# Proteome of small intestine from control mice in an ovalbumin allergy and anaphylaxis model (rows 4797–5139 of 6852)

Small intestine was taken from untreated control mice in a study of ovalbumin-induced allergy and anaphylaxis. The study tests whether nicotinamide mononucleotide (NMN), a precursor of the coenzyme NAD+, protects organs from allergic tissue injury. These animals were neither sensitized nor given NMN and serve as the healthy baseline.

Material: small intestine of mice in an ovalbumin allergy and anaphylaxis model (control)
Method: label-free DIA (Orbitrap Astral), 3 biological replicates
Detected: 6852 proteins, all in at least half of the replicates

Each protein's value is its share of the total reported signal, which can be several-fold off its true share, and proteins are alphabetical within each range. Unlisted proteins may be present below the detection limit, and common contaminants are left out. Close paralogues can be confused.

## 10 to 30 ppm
symbol	name
Abca17	ATP-binding cassette sub-family A member 17
Abhd3	Phospholipase ABHD3
Adam17	Disintegrin and metalloproteinase domain-containing protein 17
Adamdec1	ADAM DEC1
Adap2	Arf-GAP with dual PH domain-containing protein 2
Adck5	Uncharacterized aarF domain-containing protein kinase 5
Adissp	Adipose-secreted signaling protein
Agt	Angiotensinogen
Aig1	Androgen-induced gene 1 protein
Ak4	Adenylate kinase 4, mitochondrial
Akap12	A-kinase anchor protein 12
Akt1	RAC-alpha serine/threonine-protein kinase
Aldh1l2	Mitochondrial 10-formyltetrahydrofolate dehydrogenase
Alkbh3	Alpha-ketoglutarate-dependent dioxygenase alkB homolog 3
Alox12	Polyunsaturated fatty acid lipoxygenase ALOX12
Apom	Apolipoprotein M
Arhgap45	Rho GTPase-activating protein 45
Arhgef10l	Rho guanine nucleotide exchange factor 10-like protein
Arhgef17	Rho guanine nucleotide exchange factor 17
Asap1	Arf-GAP with SH3 domain, ANK repeat and PH domain-containing protein 1
Asf1a	Histone chaperone ASF1A
Aspscr1	Tether containing UBX domain for GLUT4
Atg9a	Autophagy-related protein 9A
Atp7a	Copper-transporting ATPase 1
Atxn2l	Ataxin-2-like protein
Avil	Advillin
B3galt4	Beta-1,3-galactosyltransferase 4
B4galt1	Beta-1,4-galactosyltransferase 1
Bcar3	Breast cancer anti-estrogen resistance protein 3 homolog
Bloc1s3	Biogenesis of lysosome-related organelles complex 1 subunit 3
Bsdc1	BSD domain-containing protein 1
Camsap3	Calmodulin-regulated spectrin-associated protein 3
Cblb	E3 ubiquitin-protein ligase CBL-B
Cc2d1b	Coiled-coil and C2 domain-containing protein 1B
Cdc16	Cell division cycle protein 16 homolog
Cdk6	Cyclin-dependent kinase 6
Cdkn2c	Cyclin-dependent kinase 4 inhibitor C
Cfp	Properdin
Chchd5	Coiled-coil-helix-coiled-coil-helix domain-containing protein 5
Chd8	Chromodomain-helicase-DNA-binding protein 8
Chlsn	Cholesin
Chm	Rab proteins geranylgeranyltransferase component A 1
Chmp6	Charged multivesicular body protein 6
Chn2	Beta-chimaerin
Chst4	Carbohydrate sulfotransferase 4
Chuk	Inhibitor of nuclear factor kappa-B kinase subunit alpha
Cideb	Lipid transferase CIDEB
Cln5	Bis(monoacylglycero)phosphate synthase CLN5
Cnot10	CCR4-NOT transcription complex subunit 10
Cpsf7	Cleavage and polyadenylation specificity factor subunit 7
Crmp1	Dihydropyrimidinase-related protein 1
Ctbs	Di-N-acetylchitobiase
Ctdnep1	CTD nuclear envelope phosphatase 1
Ctnnbip1	Beta-catenin-interacting protein 1
Ctu2	Cytoplasmic tRNA 2-thiolation protein 2
Cux1	Protein CASP
Cuzd1	CUB and zona pellucida-like domain-containing protein 1
Cx3cl1	Fractalkine
Cyfip2	Cytoplasmic FMR1-interacting protein 2
Cyp2j6	Cytochrome P450 2J6
Dbr1	Lariat debranching enzyme
Dgkz	Diacylglycerol kinase zeta
Dnajc16	DnaJ homolog subfamily C member 16
Dnajc30	DnaJ homolog subfamily C member 30, mitochondrial
Dock6	Dedicator of cytokinesis protein 6
Dock9	Dedicator of cytokinesis protein 9
Dohh	Deoxyhypusine hydroxylase
Dpf2	Zinc finger protein ubi-d4
Dvl3	Segment polarity protein dishevelled homolog DVL-3
Echdc3	Enoyl-CoA hydratase domain-containing protein 3, mitochondrial
Eef1a2	Elongation factor 1-alpha 2
Eepd1	Endonuclease/exonuclease/phosphatase family domain-containing protein 1
Ehd3	EH domain-containing protein 3
Ei24	Etoposide-induced protein 2.4
Eif1a	Eukaryotic translation initiation factor 1A
Eif1ad	Probable RNA-binding protein EIF1AD
Eif4g3	Eukaryotic translation initiation factor 4 gamma 3
Elf3	ETS-related transcription factor Elf-3
Elp4	Elongator complex protein 4
Elp5	Elongator complex protein 5
Eng	Endoglin
Entpd6	Ectonucleoside triphosphate diphosphohydrolase 6
Epb41l1	Band 4.1-like protein 1
Erc1	ELKS/Rab6-interacting/CAST family member 1
Erlec1	Endoplasmic reticulum lectin 1
Etnk1	Ethanolamine kinase 1
Exoc6	Exocyst complex component 6
Ezh2	Histone-lysine N-methyltransferase EZH2
F10	Coagulation factor X
Fabp3	Fatty acid-binding protein, heart
Fadd	FAS-associated death domain protein
Fads1	Acyl-CoA (8-3)-desaturase
Fads2	Acyl-CoA 6-desaturase
Fam83b	Protein FAM83B
Fam83f	Protein FAM83F
Fdx2	Ferredoxin-2, mitochondrial
Fhit	Bis(5'-adenosyl)-triphosphatase
Fhod1	FH1/FH2 domain-containing protein 1
Fibp	Acidic fibroblast growth factor intracellular-binding protein
Flvcr1	Choline/ethanolamine transporter FLVCR1
Fmn1	Formin-1
Fmnl1	Formin-like protein 1
Foxred1	FAD-dependent oxidoreductase domain-containing protein 1
Gatb	Glutamyl-tRNA(Gln) amidotransferase subunit B, mitochondrial
Gcnt3	Beta-1,3-galactosyl-O-glycosyl-glycoprotein beta-1,6-N-acetylglucosaminyltransferase 3
Gm12250	Interferon-gamma-inducible GTPase 10
Gmfg	Glia maturation factor gamma
Gng11	Guanine nucleotide-binding protein G(I)/G(S)/G(O) subunit gamma-11
Gnl2	Nucleolar GTP-binding protein 2
Gnl3	Guanine nucleotide-binding protein-like 3
Gnpat	Dihydroxyacetone phosphate acyltransferase
Golga1	Golgin subfamily A member 1
Gosr2	Golgi SNAP receptor complex member 2
Gpld1	Phosphatidylinositol-glycan-specific phospholipase D
Grtp1	Growth hormone-regulated TBC protein 1
Gtf2e1	General transcription factor IIE subunit 1
Gtf2h2	General transcription factor IIH subunit 2
H2-Q7/H2-Q9	H-2 class I histocompatibility antigen, Q7 alpha chain
Heatr3	HEAT repeat-containing protein 3
Hmgcr	3-hydroxy-3-methylglutaryl-coenzyme A reductase
Hook3	Protein Hook homolog 3
Hpdl	4-hydroxyphenylpyruvate dioxygenase-like protein
Hs1bp3	HCLS1-binding protein 3
Hsd17b13	17-beta-hydroxysteroid dehydrogenase 13
Ifitm2	Interferon-induced transmembrane protein 2
Ift22	Intraflagellar transport protein 22 homolog
Igsf9	Protein turtle homolog A
Il18	Interleukin-18
Il6st	Interleukin-6 receptor subunit beta
Inpp4a	Inositol polyphosphate-4-phosphatase type I A
Ints10	Integrator complex subunit 10
Ints11	Integrator complex subunit 11
Ints8	Integrator complex subunit 8
Ipo11	Importin-11
Irgm2	Immunity-related GTPase family M protein 2
Jak1	Tyrosine-protein kinase JAK1
Jam3	Junctional adhesion molecule C
Kat7	Histone acetyltransferase KAT7
Kif1c	Kinesin-like protein KIF1C
Kif4	Chromosome-associated kinesin KIF4
L3hypdh	Trans-L-3-hydroxyproline dehydratase
Leng9	Leukocyte receptor cluster member 9
Lifr	Leukemia inhibitory factor receptor
Limd1	LIM domain-containing protein 1
Limk2	LIM domain kinase 2
Loxl2	Lysyl oxidase homolog 2
Lrch3	DISP complex protein LRCH3
Lrrc19	Leucine-rich repeat-containing protein 19
Lyz2	Lysozyme C-2
Map4	Microtubule-associated protein 4
Matn2	Matrilin-2
Mau2	MAU2 chromatid cohesion factor homolog
Mcmbp	Mini-chromosome maintenance complex-binding protein
Med1	Mediator of RNA polymerase II transcription subunit 1
Med21	Mediator of RNA polymerase II transcription subunit 21
Mettl13	eEF1A lysine and N-terminal methyltransferase
Mettl9	Protein-L-histidine N-pros-methyltransferase
Mgat5	Alpha-1,6-mannosylglycoprotein 6-beta-N-acetylglucosaminyltransferase A
Mical2	[F-actin]-monooxygenase MICAL2
Miga2	Mitoguardin 2
Mindy3	Ubiquitin carboxyl-terminal hydrolase MINDY-3
Mndal	Myeloid cell nuclear differentiation antigen-like protein
Morc3	MORC family CW-type zinc finger protein 3
Mre11	Double-strand break repair protein MRE11
Mta3	Metastasis-associated protein MTA3
Mthfs	5-formyltetrahydrofolate cyclo-ligase
Mul1	Mitochondrial ubiquitin ligase activator of NFKB 1
Mup3	Major urinary protein 3
Mvk	Mevalonate kinase
Myef2	Myelin expression factor 2
Myo1g	Unconventional myosin-Ig
Nabp2	SOSS complex subunit B1
Ncapg2	Condensin-2 complex subunit G2
Ncdn	Neurochondrin
Nek6	Serine/threonine-protein kinase Nek6
Nek7	Serine/threonine-protein kinase Nek7
Nfyc	Nuclear transcription factor Y subunit gamma
Nifk	MKI67 FHA domain-interacting nucleolar phosphoprotein
Nisch	Nischarin
Noa1	Nitric oxide-associated protein 1
Nob1	RNA-binding protein NOB1
Nol9	Polynucleotide 5'-hydroxyl-kinase NOL9
Nos1	Nitric oxide synthase 1
Npr2	Atrial natriuretic peptide receptor 2
Nr2c1	Nuclear receptor subfamily 2 group C member 1
Ntpcr	Cancer-related nucleoside-triphosphatase homolog
Nubp2	Cytosolic Fe-S cluster assembly factor NUBP2
Nudcd2	NudC domain-containing protein 2
Ormdl1	ORM1-like protein 1
Ormdl3	ORM1-like protein 3
Otud7b	OTU domain-containing protein 7B
Otulinl	Inactive ubiquitin thioesterase OTULINL
P01630	Ig kappa chain V-II region 7S34.1
P2rx7	P2X purinoceptor 7
Pals2	Protein PALS2
Parg	Poly(ADP-ribose) glycohydrolase
Parp2	Poly [ADP-ribose] polymerase 2
Paxbp1	PAX3- and PAX7-binding protein 1
Pdlim4	PDZ and LIM domain protein 4
Pdss2	All trans-polyprenyl-diphosphate synthase PDSS2
Pex1	Peroxisomal ATPase PEX1
Pex6	Peroxisomal ATPase PEX6
Pias1	E3 SUMO-protein ligase PIAS1
Pik3cg	Phosphatidylinositol 4,5-bisphosphate 3-kinase catalytic subunit gamma isoform
Pin4	Peptidyl-prolyl cis-trans isomerase NIMA-interacting 4
Pla2g15	Lysosomal phospholipase A and acyltransferase
Plcg1	1-phosphatidylinositol 4,5-bisphosphate phosphodiesterase gamma-1
Plekhf1	Pleckstrin homology domain-containing family F member 1
Plekhf2	Pleckstrin homology domain-containing family F member 2
Pno1	RNA-binding protein PNO1
Poglut2	Protein O-glucosyltransferase 2
Polr2i	DNA-directed RNA polymerase II subunit RPB9
Polrmt	DNA-directed RNA polymerase, mitochondrial
Ppp1r14b	Protein phosphatase 1 regulatory subunit 14B
Ppp1r21	Protein phosphatase 1 regulatory subunit 21
Ppp4r1	Serine/threonine-protein phosphatase 4 regulatory subunit 1
Prepl	Prolyl endopeptidase-like
Prex1	Phosphatidylinositol 3,4,5-trisphosphate-dependent Rac exchanger 1 protein
Prg3	Proteoglycan 3
Prkd2	Serine/threonine-protein kinase D2
Prmt3	Protein arginine N-methyltransferase 3
Prrc2a	Protein PRRC2A
Pstk	L-seryl-tRNA(Sec) kinase
Ptpn9	Tyrosine-protein phosphatase non-receptor type 9
Ptprh	Receptor-type tyrosine-protein phosphatase H
Ptprm	Receptor-type tyrosine-protein phosphatase mu
Pts	6-pyruvoyl tetrahydrobiopterin synthase
Q91Z58	Uncharacterized protein C6orf132 homolog
Rab24	Ras-related protein Rab-24
Rab27b	Ras-related protein Rab-27B
Rab33b	Ras-related protein Rab-33B
Rabgap1l	Rab GTPase-activating protein 1-like
Ralbp1	RalA-binding protein 1
Ralgps2	Ras-specific guanine nucleotide-releasing factor RalGPS2
Rangrf	Ran guanine nucleotide release factor
Rap2a	Ras-related protein Rap-2a
Rap2b	Ras-related protein Rap-2b
Rbms1	RNA-binding motif, single-stranded-interacting protein 1
Rce1	CAAX prenyl protease 2
Rcl1	RNA 3'-terminal phosphate cyclase-like protein
Renbp	N-acylglucosamine 2-epimerase
Reps1	RalBP1-associated Eps domain-containing protein 1
Rgs3	Regulator of G-protein signaling 3
Rhbdf2	Inactive rhomboid protein 2
Rmc1	Regulator of MON1-CCZ1 complex
Rnf181	E3 ubiquitin-protein ligase RNF181
Robo2	Roundabout homolog 2
Rpap1	RNA polymerase II-associated protein 1
Rps6kb1	Ribosomal protein S6 kinase beta-1
Rpusd2	Pseudouridylate synthase RPUSD2
Rtf2	Replication termination factor 2
Rxra	Retinoic acid receptor RXR-alpha
S100a1	Protein S100-A1
Scamp3	Secretory carrier-associated membrane protein 3
Scg2	Secretogranin-2
Sdcbp2	Syntenin-2
Selenoh	Selenoprotein H
Selenos	Selenoprotein S
Sestd1	SEC14 domain and spectrin repeat-containing protein 1
Sh3glb2	Endophilin-B2
Sh3kbp1	SH3 domain-containing kinase-binding protein 1
Shc1	SHC-transforming protein 1
Shroom3	Protein Shroom3
Sidt2	SID1 transmembrane family member 2
Sipa1l1	Signal-induced proliferation-associated 1-like protein 1
Slc16a3	Monocarboxylate transporter 4
Slc26a3	Chloride anion exchanger
Slc30a1	Proton-coupled zinc antiporter SLC30A1
Slc30a6	Zinc transporter 6
Slc39a11	Zinc transporter ZIP11
Slc44a3	Choline transporter-like protein 3
Slc4a7	Sodium bicarbonate cotransporter 3
Smndc1	Survival of motor neuron-related-splicing factor 30
Snta1	Alpha-1-syntrophin
Sntg2	Gamma-2-syntrophin
Son	Protein SON
Srrm2	Serine/arginine repetitive matrix protein 2
St3gal1	CMP-N-acetylneuraminate-beta-galactosamide-alpha-2,3-sialyltransferase 1
Stam2	Signal transducing adapter molecule 2
Stap2	Signal-transducing adaptor protein 2
Steap3	Metalloreductase STEAP3
Stn1	CST complex subunit STN1
Stx3	Syntaxin-3
Stxbp6	Syntaxin-binding protein 6
Syap1	Synapse-associated protein 1
Syn2	Synapsin-2
Syngr3	Synaptogyrin-3
Sytl2	Synaptotagmin-like protein 2
Taf6	Transcription initiation factor TFIID subunit 6
Tapt1	Transmembrane anterior posterior transformation protein 1
Tbc1d22a	TBC1 domain family member 22A
Tbc1d23	TBC1 domain family member 23
Tbcel	Tubulin-specific chaperone cofactor E-like protein
Tcof1	Treacle protein
Thsd4	Thrombospondin type-1 domain-containing protein 4
Tm7sf3	Transmembrane 7 superfamily member 3
Tmc4	Voltage-gated chloride channel TMC4
Tmem184a	Transmembrane protein 184A
Tmem38b	Trimeric intracellular cation channel type B
Tmem50b	Transmembrane protein 50B
Toe1	Target of EGR1 protein 1
Tp53bp1	TP53-binding protein 1
Tp53rkb	EKC/KEOPS complex subunit Tp53rkb
Tprg1l	Tumor protein p63-regulated gene 1-like protein
Trappc5	Trafficking protein particle complex subunit 5
Trim14	Tripartite motif-containing protein 14
Trim33	E3 ubiquitin-protein ligase TRIM33
Trip4	Activating signal cointegrator 1
Trmt1	tRNA (guanine(26)-N(2))-dimethyltransferase
Trmt10c	tRNA methyltransferase 10 homolog C
Ttc19	Tetratricopeptide repeat protein 19, mitochondrial
Ttc27	Tetratricopeptide repeat protein 27
Ttc7a	Tetratricopeptide repeat protein 7A
Ttyh2	Protein tweety homolog 2
Txndc15	Thioredoxin domain-containing protein 15
Ube2g2	Ubiquitin-conjugating enzyme E2 G2
Ube2o	(E3-independent) E2 ubiquitin-conjugating enzyme UBE2O
Ube4a	Ubiquitin conjugation factor E4 A
Ubr3	E3 ubiquitin-protein ligase UBR3
Uhrf1	E3 ubiquitin-protein ligase UHRF1
Unc119b	Protein unc-119 homolog B
Unc5cl	UNC5C-like protein
Use1	Vesicle transport protein USE1
Usp33	Ubiquitin carboxyl-terminal hydrolase 33
Utp3	Something about silencing protein 10
Uvrag	UV radiation resistance-associated protein
Vat1l	Synaptic vesicle membrane protein VAT-1 homolog-like
Vma22	Vacuolar ATPase assembly protein VMA22
Vps52	Vacuolar protein sorting-associated protein 52 homolog
Was	Actin nucleation-promoting factor WAS
Washc4	WASH complex subunit 4
Wdfy4	WD repeat- and FYVE domain-containing protein 4
Wwp2	NEDD4-like E3 ubiquitin-protein ligase WWP2
Ythdc1	YTH domain-containing protein 1
Ythdf3	YTH domain-containing family protein 3
Zbtb7b	Zinc finger and BTB domain-containing protein 7B
Zcchc8	Zinc finger CCHC domain-containing protein 8
Zdbf2	DBF4-type zinc finger-containing protein 2 homolog
Zdhhc17	Palmitoyltransferase ZDHHC17
Zmym2	Zinc finger MYM-type protein 2
Znf830	Zinc finger protein 830
Zswim8	Zinc finger SWIM domain-containing protein 8
Zyx	Zyxin